A0A8V0WZG3 (DH domain-containing protein), Gallus gallus

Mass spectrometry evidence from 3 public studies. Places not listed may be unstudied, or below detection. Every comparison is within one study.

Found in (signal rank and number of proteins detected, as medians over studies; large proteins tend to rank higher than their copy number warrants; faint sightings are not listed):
  DT40 cells; rank 2600 of 4100 (1 study)
  liver; rank 3600 of 5300 (1 study)
  brain; rank 4000 of 6300 (1 study)